Title: CTDSP1, CTD small phosphatase 1, Sus scrofa [A0A287AGC6]

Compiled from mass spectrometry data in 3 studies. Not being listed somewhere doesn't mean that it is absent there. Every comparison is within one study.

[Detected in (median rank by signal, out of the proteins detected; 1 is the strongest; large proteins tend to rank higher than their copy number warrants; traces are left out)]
- liver: #3600 of 5600 (1 study)
- lung: #4300 of 6100 (1 study)

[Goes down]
- 6 months vs 0 months old, large-body Lijiang pigs, in longissimus dorsi muscle of large-body Lijiang pigs: 3.6-fold (n=3)